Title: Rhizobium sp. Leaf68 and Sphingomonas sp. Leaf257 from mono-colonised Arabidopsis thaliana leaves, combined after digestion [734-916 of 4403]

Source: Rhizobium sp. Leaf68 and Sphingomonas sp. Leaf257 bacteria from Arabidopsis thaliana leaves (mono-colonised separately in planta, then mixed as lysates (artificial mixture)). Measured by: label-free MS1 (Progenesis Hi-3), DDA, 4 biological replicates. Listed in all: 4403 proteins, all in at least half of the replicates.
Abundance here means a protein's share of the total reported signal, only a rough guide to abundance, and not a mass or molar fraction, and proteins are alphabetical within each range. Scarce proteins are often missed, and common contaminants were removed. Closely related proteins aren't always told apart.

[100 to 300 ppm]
- 1736231.3.peg.1027, Mannosylfructose-phosphate synthase (EC 2.4.1.246) from Rhizobium sp. Leaf68
- 1736231.3.peg.1062, Maltodextrin glucosidase (EC 3.2.1.20) from Rhizobium sp. Leaf68
- 1736231.3.peg.1115, Flagellin protein FlaA from Rhizobium sp. Leaf68
- 1736231.3.peg.119, S-formylglutathione hydrolase (EC 3.1.2.12) from Rhizobium sp. Leaf68
- 1736231.3.peg.1209, LSU ribosomal protein L1p (L10Ae) from Rhizobium sp. Leaf68
- 1736231.3.peg.1219, Mll5186 protein from Rhizobium sp. Leaf68
- 1736231.3.peg.1251, Lysyl-tRNA synthetase (class II) (EC 6.1.1.6) from Rhizobium sp. Leaf68
- 1736231.3.peg.1312, D-3-phosphoglycerate dehydrogenase (EC 1.1.1.95) from Rhizobium sp. Leaf68
- 1736231.3.peg.1361, Phosphoglucomutase (EC 5.4.2.2) from Rhizobium sp. Leaf68
- 1736231.3.peg.1365, Glycogen phosphorylase (EC 2.4.1.1) from Rhizobium sp. Leaf68
- 1736231.3.peg.137, Methionyl-tRNA synthetase (EC 6.1.1.10) from Rhizobium sp. Leaf68
- 1736231.3.peg.1476, Two-component system response regulator protein from Rhizobium sp. Leaf68
- 1736231.3.peg.1497, Inositol-1-monophosphatase (EC 3.1.3.25) from Rhizobium sp. Leaf68
- 1736231.3.peg.1502, LSU ribosomal protein L31p @ LSU ribosomal protein L31p, zinc-independent from Rhizobium sp. Leaf68
- 1736231.3.peg.1543, Cell division-associated, ATP-dependent zinc metalloprotease FtsH from Rhizobium sp. Leaf68
- 1736231.3.peg.1559, UPF0337 protein YjbJ from Rhizobium sp. Leaf68
- 1736231.3.peg.1561, DNA protection during starvation protein from Rhizobium sp. Leaf68
- 1736231.3.peg.1751, Choline binding ABC transport system substrate-binding protein ChoX from Rhizobium sp. Leaf68
- 1736231.3.peg.1826, Ribose-phosphate pyrophosphokinase (EC 2.7.6.1) from Rhizobium sp. Leaf68
- 1736231.3.peg.1838, DNA-binding response regulator PetR from Rhizobium sp. Leaf68
- 1736231.3.peg.1840, hypothetical protein from Rhizobium sp. Leaf68
- 1736231.3.peg.1846 from Rhizobium sp. Leaf68
- 1736231.3.peg.1871, Transcription elongation factor GreA from Rhizobium sp. Leaf68
- 1736231.3.peg.1875, Carbamoyl-phosphate synthase large chain (EC 6.3.5.5) from Rhizobium sp. Leaf68
- 1736231.3.peg.1887, Transamidase GatB domain protein from Rhizobium sp. Leaf68
- 1736231.3.peg.2086, SSU ribosomal protein S3p (S3e) from Rhizobium sp. Leaf68
- 1736231.3.peg.2093, SSU ribosomal protein S14p (S29e) @ SSU ribosomal protein S14p (S29e), zinc-independent from Rhizobium sp. Leaf68
- 1736231.3.peg.2101, Adenylate kinase (EC 2.7.4.3) from Rhizobium sp. Leaf68
- 1736231.3.peg.2162, ABC transporter involved in resistance to organic solvents, substrate-binding protein 2 from Rhizobium sp. Leaf68
- 1736231.3.peg.2163, Membrane lipoprotein lipid attachment site containing protein from Rhizobium sp. Leaf68
- 1736231.3.peg.2351, Oligopeptide transport substrate-binding protein @ Glutathione ABC transporter, substrate-binding protein GsiB from Rhizobium sp. Leaf68
- 1736231.3.peg.2397, Iron-sulfur cluster assembly ATPase protein SufC from Rhizobium sp. Leaf68
- 1736231.3.peg.2408, Phosphoribosylformylglycinamidine synthase, synthetase subunit (EC 6.3.5.3) from Rhizobium sp. Leaf68
- 1736231.3.peg.2459, Thiol peroxidase, Bcp-type (EC 1.11.1.15) from Rhizobium sp. Leaf68
- 1736231.3.peg.2480, hypothetical protein from Rhizobium sp. Leaf68
- 1736231.3.peg.2492, Glycerol ABC transporter, substrate-binding protein GlpV from Rhizobium sp. Leaf68
- 1736231.3.peg.2520, Dehydratase, IlvD/Edd family from Rhizobium sp. Leaf68
- 1736231.3.peg.2550, Transcriptional regulator, RpiR family from Rhizobium sp. Leaf68
- 1736231.3.peg.2557, tail-specific protease from Rhizobium sp. Leaf68
- 1736231.3.peg.2620, ABC transporter, substrate-binding protein (cluster 1, maltose/g3p/polyamine/iron) from Rhizobium sp. Leaf68
- 1736231.3.peg.2904, Non-heme chloroperoxidase (EC 1.11.1.10) from Rhizobium sp. Leaf68
- 1736231.3.peg.3056, Heat shock protein GrpE from Rhizobium sp. Leaf68
- 1736231.3.peg.3065, SSU ribosomal protein S20p from Rhizobium sp. Leaf68
- 1736231.3.peg.3102, Phosphoglycerate mutase (EC 5.4.2.11) from Rhizobium sp. Leaf68
- 1736231.3.peg.3145, Peptide-methionine (S)-S-oxide reductase MsrA (EC 1.8.4.11) from Rhizobium sp. Leaf68
- 1736231.3.peg.3188, Chaperone protein DnaJ from Rhizobium sp. Leaf68
- 1736231.3.peg.3285, 6,7-dimethyl-8-ribityllumazine synthase (EC 2.5.1.78) from Rhizobium sp. Leaf68
- 1736231.3.peg.3375, Glutaryl-CoA dehydrogenase (EC 1.3.8.6) from Rhizobium sp. Leaf68
- 1736231.3.peg.3402, Omega-amino acid--pyruvate aminotransferase (EC 2.6.1.18) from Rhizobium sp. Leaf68
- 1736231.3.peg.342, L-amino acid ABC transporter (Glu/Asp/His/...), ATP-binding protein AapP from Rhizobium sp. Leaf68
- 1736231.3.peg.3471, Glycerol-3-phosphate ABC transporter, substrate-binding protein UgpB from Rhizobium sp. Leaf68
- 1736231.3.peg.3539, D-amino acid dehydrogenase (EC 1.4.99.6) from Rhizobium sp. Leaf68
- 1736231.3.peg.3552, Microsomal dipeptidase (EC 3.4.13.19) from Rhizobium sp. Leaf68
- 1736231.3.peg.36, Peptidyl-prolyl cis-trans isomerase (EC 5.2.1.8) from Rhizobium sp. Leaf68
- 1736231.3.peg.3614, Putative phosphoribosylaminoimidazole-succinocarboxamide synthase 2 (SAICAR synthetase 2) from Rhizobium sp. Leaf68
- 1736231.3.peg.3682, ATP synthase delta chain (EC 3.6.3.14) from Rhizobium sp. Leaf68
- 1736231.3.peg.3720, GTP-binding protein TypA/BipA from Rhizobium sp. Leaf68
- 1736231.3.peg.3742, hypothetical protein that often co-occurs with aconitase from Rhizobium sp. Leaf68
- 1736231.3.peg.3839, NAD-specific glutamate dehydrogenase (EC 1.4.1.2), large form from Rhizobium sp. Leaf68
- 1736231.3.peg.3856, Uncharacterized protein CC_3750 from Rhizobium sp. Leaf68
- 1736231.3.peg.3915, 2-hydroxyhepta-2,4-diene-1,7-dioate isomerase (EC 5.3.3.-) / 5-carboxymethyl-2-oxo-hex-3- ene-1,7-dioate decarboxylase (EC 4.1.1.68) from Rhizobium sp. Leaf68
- 1736231.3.peg.3946, ATP-dependent hsl protease ATP-binding subunit HslU from Rhizobium sp. Leaf68
- 1736231.3.peg.406, hypothetical protein from Rhizobium sp. Leaf68
- 1736231.3.peg.4104, Maltodextrin ABC transporter, substrate-binding protein MdxE from Rhizobium sp. Leaf68
- 1736231.3.peg.4108, Trehalose utilization protein ThuA from Rhizobium sp. Leaf68
- 1736231.3.peg.4120, Foldase protein PrsA precursor (EC 5.2.1.8) from Rhizobium sp. Leaf68
- 1736231.3.peg.4134, Aspartokinase (EC 2.7.2.4) from Rhizobium sp. Leaf68
- 1736231.3.peg.4136, Phosphocarrier protein kinase/phosphorylase, nitrogen regulation associated from Rhizobium sp. Leaf68
- 1736231.3.peg.4156, ABC transporter, substrate-binding protein (cluster 1, maltose/g3p/polyamine/iron) from Rhizobium sp. Leaf68
- 1736231.3.peg.426, NADH-ubiquinone oxidoreductase chain D (EC 1.6.5.3) from Rhizobium sp. Leaf68
- 1736231.3.peg.4310, hypothetical protein from Rhizobium sp. Leaf68
- 1736231.3.peg.438, ATP-dependent Clp protease ATP-binding subunit ClpX from Rhizobium sp. Leaf68
- 1736231.3.peg.4387, TRAP transporter solute receptor, unknown substrate 6 from Rhizobium sp. Leaf68
- 1736231.3.peg.4442, Zinc-type alcohol dehydrogenase-like protein from Rhizobium sp. Leaf68
- 1736231.3.peg.452, SSU ribosomal protein S9p (S16e) from Rhizobium sp. Leaf68
- 1736231.3.peg.4549, Polyphosphate kinase 2 (EC 2.7.4.1) from Rhizobium sp. Leaf68
- 1736231.3.peg.4608, hypothetical protein from Rhizobium sp. Leaf68
- 1736231.3.peg.519, 3-oxoacyl-[acyl-carrier-protein] synthase, KASIII (EC 2.3.1.180) from Rhizobium sp. Leaf68
- 1736231.3.peg.523, Outer membrane beta-barrel assembly protein BamE from Rhizobium sp. Leaf68
- 1736231.3.peg.546, Cytosol aminopeptidase PepA (EC 3.4.11.1) from Rhizobium sp. Leaf68
- 1736231.3.peg.560, 3-oxoacyl-[acyl-carrier protein] reductase (EC 1.1.1.100), FadG from Rhizobium sp. Leaf68
- 1736231.3.peg.578, Alanine racemase (EC 5.1.1.1) from Rhizobium sp. Leaf68
- 1736231.3.peg.626, DNA-directed RNA polymerase omega subunit (EC 2.7.7.6) from Rhizobium sp. Leaf68
- 1736231.3.peg.768, Protease II (EC 3.4.21.83) from Rhizobium sp. Leaf68
- 1736231.3.peg.98, ATP-dependent Clp protease ATP-binding subunit ClpA from Rhizobium sp. Leaf68
- 1736309.3.peg.1254, Amidophosphoribosyltransferase (EC 2.4.2.14) from Sphingomonas sp. Leaf257
- 1736309.3.peg.134, YpfJ protein, zinc metalloprotease superfamily from Sphingomonas sp. Leaf257
- 1736309.3.peg.1453, Protein translocase subunit YajC from Sphingomonas sp. Leaf257
- 1736309.3.peg.1465, hypothetical protein from Sphingomonas sp. Leaf257
- 1736309.3.peg.1488, NADH-ubiquinone oxidoreductase-related protein from Sphingomonas sp. Leaf257
- 1736309.3.peg.1506, Alpha,alpha-trehalose-phosphate synthase from Sphingomonas sp. Leaf257
- 1736309.3.peg.1647, 3-hydroxyacyl-CoA dehydrogenase [fadN-fadA-fadE operon] (EC 1.1.1.35) / Enoyl-CoA hydratase [fadN-fadA-fadE operon] (EC 4.2.1.17) from Sphingomonas sp. Leaf257
- 1736309.3.peg.1665, Transcription elongation factor GreA from Sphingomonas sp. Leaf257
- 1736309.3.peg.1772, alkaline phosphatase, putative from Sphingomonas sp. Leaf257
- 1736309.3.peg.1793, ATP-dependent Clp protease ATP-binding subunit ClpX from Sphingomonas sp. Leaf257
- 1736309.3.peg.1845, hypothetical protein from Sphingomonas sp. Leaf257
- 1736309.3.peg.1858, Arginyl-tRNA synthetase (EC 6.1.1.19) from Sphingomonas sp. Leaf257
- 1736309.3.peg.1868, UDP-N-acetylmuramate--L-alanine ligase (EC 6.3.2.8) from Sphingomonas sp. Leaf257
- 1736309.3.peg.1873, UDP-N-acetylmuramoyl-tripeptide--D-alanyl-D-alanine ligase (EC 6.3.2.10) from Sphingomonas sp. Leaf257
- 1736309.3.peg.1886, NADH:ubiquinone oxidoreductase 17.2 kD subunit from Sphingomonas sp. Leaf257
- 1736309.3.peg.1917, 5-methyltetrahydrofolate--homocysteine methyltransferase (EC 2.1.1.13), C-terminal domain from Sphingomonas sp. Leaf257
- 1736309.3.peg.2178, TonB-dependent receptor from Sphingomonas sp. Leaf257
- 1736309.3.peg.2214, dTDP-glucose 4,6-dehydratase (EC 4.2.1.46) from Sphingomonas sp. Leaf257
- 1736309.3.peg.2216, hypothetical protein from Sphingomonas sp. Leaf257
- 1736309.3.peg.2325, Soluble lytic murein transglycosylase (EC 4.2.2.n1) from Sphingomonas sp. Leaf257
- 1736309.3.peg.2358, Periplasmic chaperone and peptidyl-prolyl cis-trans isomerase of outer membrane proteins SurA (EC 5.2.1.8) from Sphingomonas sp. Leaf257
- 1736309.3.peg.2466, N-acetylglucosamine-1-phosphate uridyltransferase (EC 2.7.7.23) / Glucosamine-1-phosphate N-acetyltransferase (EC 2.3.1.157) from Sphingomonas sp. Leaf257
- 1736309.3.peg.2478, Phosphate regulon transcriptional regulatory protein PhoB (SphR) from Sphingomonas sp. Leaf257
- 1736309.3.peg.2505, FIG01423360: glycoside hydrolase from Sphingomonas sp. Leaf257
- 1736309.3.peg.2538, hypothetical protein from Sphingomonas sp. Leaf257
- 1736309.3.peg.2545, beta-glucosidase (EC 3.2.1.21) from Sphingomonas sp. Leaf257
- 1736309.3.peg.2616, TonB-dependent receptor from Sphingomonas sp. Leaf257
- 1736309.3.peg.2636, Metallopeptidase from Sphingomonas sp. Leaf257
- 1736309.3.peg.2638, hypothetical protein from Sphingomonas sp. Leaf257
- 1736309.3.peg.2794, DNA gyrase subunit B (EC 5.99.1.3) from Sphingomonas sp. Leaf257
- 1736309.3.peg.2812, hypothetical protein from Sphingomonas sp. Leaf257
- 1736309.3.peg.2856, NAD-specific glutamate dehydrogenase (EC 1.4.1.2), large form from Sphingomonas sp. Leaf257
- 1736309.3.peg.2931, Alcohol dehydrogenase (EC 1.1.1.1) from Sphingomonas sp. Leaf257
- 1736309.3.peg.2961, Peptidase M28 from Sphingomonas sp. Leaf257
- 1736309.3.peg.2971, Phenylalanyl-tRNA synthetase beta chain (EC 6.1.1.20) from Sphingomonas sp. Leaf257
- 1736309.3.peg.2972, Phenylalanyl-tRNA synthetase alpha chain (EC 6.1.1.20) from Sphingomonas sp. Leaf257
- 1736309.3.peg.2979, Diaminohydroxyphosphoribosylaminopyrimidine deaminase (EC 3.5.4.26) / 5-amino-6-(5-phosphoribosylamino)uracil reductase (EC 1.1.1.193) from Sphingomonas sp. Leaf257
- 1736309.3.peg.3011, LSU ribosomal protein L20p from Sphingomonas sp. Leaf257
- 1736309.3.peg.3049, Phosphoglucomutase (EC 5.4.2.2) from Sphingomonas sp. Leaf257
- 1736309.3.peg.3098, Peptide chain release factor 2 from Sphingomonas sp. Leaf257
- 1736309.3.peg.3136, Oxidoreductase from Sphingomonas sp. Leaf257
- 1736309.3.peg.3150, Fumarate hydratase class I, aerobic (EC 4.2.1.2) from Sphingomonas sp. Leaf257
- 1736309.3.peg.3177, hypothetical protein from Sphingomonas sp. Leaf257
- 1736309.3.peg.3248, Efflux transport system, outer membrane factor (OMF) lipoprotein from Sphingomonas sp. Leaf257
- 1736309.3.peg.3256, Periplasmic aromatic aldehyde oxidoreductase, iron-sulfur subunit YagT from Sphingomonas sp. Leaf257
- 1736309.3.peg.3283, hypothetical protein from Sphingomonas sp. Leaf257
- 1736309.3.peg.3286, hypothetical protein from Sphingomonas sp. Leaf257
- 1736309.3.peg.3287, hypothetical protein from Sphingomonas sp. Leaf257
- 1736309.3.peg.3324, GTP-binding protein EngA from Sphingomonas sp. Leaf257
- 1736309.3.peg.3367, Sulfate adenylyltransferase subunit 1 (EC 2.7.7.4) / Adenylylsulfate kinase (EC 2.7.1.25) from Sphingomonas sp. Leaf257
- 1736309.3.peg.3421, RecA protein from Sphingomonas sp. Leaf257
- 1736309.3.peg.3424, Electron transfer flavoprotein-ubiquinone oxidoreductase (EC 1.5.5.1) from Sphingomonas sp. Leaf257
- 1736309.3.peg.343, Two-component transcriptional response regulator SMc02366, LuxR family from Sphingomonas sp. Leaf257
- 1736309.3.peg.3534, Tyrosyl-tRNA synthetase (EC 6.1.1.1) from Sphingomonas sp. Leaf257
- 1736309.3.peg.3673, hypothetical protein from Sphingomonas sp. Leaf257
- 1736309.3.peg.3685, NADH-ubiquinone oxidoreductase chain I (EC 1.6.5.3) from Sphingomonas sp. Leaf257
- 1736309.3.peg.3711, hypothetical protein from Sphingomonas sp. Leaf257
- 1736309.3.peg.3836, Threonine synthase (EC 4.2.3.1) from Sphingomonas sp. Leaf257
- 1736309.3.peg.3855, Ribulose-phosphate 3-epimerase (EC 5.1.3.1) from Sphingomonas sp. Leaf257
- 1736309.3.peg.3892, 2-hydroxychromene-2-carboxylate isomerase/DsbA-like thioredoxin domain from Sphingomonas sp. Leaf257
- 1736309.3.peg.3900, Leucyl-tRNA synthetase (EC 6.1.1.4) from Sphingomonas sp. Leaf257
- 1736309.3.peg.3921, Transcription termination factor Rho from Sphingomonas sp. Leaf257
- 1736309.3.peg.3943, 4Fe-4S dicluster fused with DUF3470 from Sphingomonas sp. Leaf257
- 1736309.3.peg.4027, hypothetical protein from Sphingomonas sp. Leaf257
- 1736309.3.peg.4113, Nitrogen regulatory protein P-II from Sphingomonas sp. Leaf257
- 1736309.3.peg.4125, 3-isopropylmalate dehydratase large subunit (EC 4.2.1.33) from Sphingomonas sp. Leaf257
- 1736309.3.peg.4133, hypothetical protein from Sphingomonas sp. Leaf257
- 1736309.3.peg.4234, Phosphatidylserine decarboxylase (EC 4.1.1.65) from Sphingomonas sp. Leaf257
- 1736309.3.peg.4239, Valyl-tRNA synthetase (EC 6.1.1.9) from Sphingomonas sp. Leaf257
- 1736309.3.peg.4240, Two-component system sensor histidine kinase from Sphingomonas sp. Leaf257
- 1736309.3.peg.4243, hypothetical protein from Sphingomonas sp. Leaf257
- 1736309.3.peg.426, Adenylate kinase (EC 2.7.4.3) from Sphingomonas sp. Leaf257
- 1736309.3.peg.437, LSU ribosomal protein L14p (L23e) from Sphingomonas sp. Leaf257
- 1736309.3.peg.47, Tim44-like domain protein from Sphingomonas sp. Leaf257
- 1736309.3.peg.483, Pyridoxamine 5'-phosphate oxidase (EC 1.4.3.5) from Sphingomonas sp. Leaf257
- 1736309.3.peg.484, Ku domain protein from Sphingomonas sp. Leaf257
- 1736309.3.peg.506, hypothetical protein from Sphingomonas sp. Leaf257
- 1736309.3.peg.518, Two-component transcriptional response regulator, LuxR family from Sphingomonas sp. Leaf257
- 1736309.3.peg.539, Glucose-fructose oxidoreductase (EC 1.1.99.28) from Sphingomonas sp. Leaf257
- 1736309.3.peg.55, 2-methoxy-6-polyprenyl-1,4-benzoquinol methylase (EC 2.1.1.201) from Sphingomonas sp. Leaf257
- 1736309.3.peg.56, Ubiquinone biosynthesis regulatory protein kinase UbiB from Sphingomonas sp. Leaf257
- 1736309.3.peg.686, 4-hydroxy-tetrahydrodipicolinate reductase (EC 1.17.1.8) from Sphingomonas sp. Leaf257
- 1736309.3.peg.705, hypothetical protein from Sphingomonas sp. Leaf257
- 1736309.3.peg.733, Alkaline phosphodiesterase I (EC 3.1.4.1) / Nucleotide pyrophosphatase (EC 3.6.1.9) from Sphingomonas sp. Leaf257
- 1736309.3.peg.747, ATP synthase F0 sector subunit b' (EC 3.6.3.14) from Sphingomonas sp. Leaf257
- 1736309.3.peg.748, hypothetical protein from Sphingomonas sp. Leaf257
- 1736309.3.peg.764, Ornithine carbamoyltransferase (EC 2.1.3.3) from Sphingomonas sp. Leaf257
- 1736309.3.peg.774, Two-component transcriptional response regulator, LuxR family from Sphingomonas sp. Leaf257
- 1736309.3.peg.796, Peptide transport system permease protein sapC (TC 3.A.1.5.5) from Sphingomonas sp. Leaf257
- 1736309.3.peg.811, Dehydratase, IlvD/Edd family from Sphingomonas sp. Leaf257
- 1736309.3.peg.838, N-carbamoylputrescine amidase (EC 3.5.1.53) from Sphingomonas sp. Leaf257
- 1736309.3.peg.841, Agmatine deiminase (EC 3.5.3.12) from Sphingomonas sp. Leaf257
- 1736309.3.peg.891, Phosphoribosylamine--glycine ligase (EC 6.3.4.13) from Sphingomonas sp. Leaf257
- 1736309.3.peg.907, Prolipoprotein diacylglyceryl transferase from Sphingomonas sp. Leaf257
- 1736309.3.peg.973, Argininosuccinate lyase (EC 4.3.2.1) from Sphingomonas sp. Leaf257
- 1736309.3.peg.981, Putative Zn-dependent protease from Sphingomonas sp. Leaf257
- 1736309.3.peg.990, Translation initiation factor 2 from Sphingomonas sp. Leaf257
- 1736309.3.peg.994, Bacterial ribosome SSU maturation protein RimP from Sphingomonas sp. Leaf257